## PSMF1 (Proteasome inhibitor PI31 subunit), Gallus gallus

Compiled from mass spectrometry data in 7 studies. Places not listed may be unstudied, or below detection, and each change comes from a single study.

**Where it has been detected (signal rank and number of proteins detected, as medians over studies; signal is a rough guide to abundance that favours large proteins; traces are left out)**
• brain	rank 1100 of 6300 (1 study)
• midbrain	rank 1200 of 5800 (1 study)
• liver	rank 1400 of 5300 (1 study)
• DT40 cells	rank 1500 of 5100 (2 studies, 1200 to 1700)
• chondrogenic micromass culture	rank 2600 of 5900 (1 study)
• bursa of Fabricius (Gallus gallus with Reticuloendotheliosis virus)	rank 3300 of 5600 (1 study)